# ribosomal protein RPS23 (TGGT1_229670), Toxoplasma gondii

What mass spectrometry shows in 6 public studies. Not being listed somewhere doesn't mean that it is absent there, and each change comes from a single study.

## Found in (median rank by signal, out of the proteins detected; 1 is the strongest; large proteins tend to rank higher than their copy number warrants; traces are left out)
• tachyzoites; no. 260 of 4400 (3 studies, 110 to 1100)
• cultured cells; no. 270 of 2600 (1 study)

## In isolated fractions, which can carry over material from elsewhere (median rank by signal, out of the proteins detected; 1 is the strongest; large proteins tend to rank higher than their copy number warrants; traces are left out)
• tachyzoites, cytoskeleton; no. 120 of 980 (1 study)

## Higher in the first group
• cultured human cells; Toxoplasma gondii infection vs uninfected: quantified only in infected (n=6)

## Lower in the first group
• Toxoplasma gondii GT1 tachyzoites purified from infected human foreskin fibroblast cultures; iron depletion (deferoxamine) vs control: 1.6x (n=3)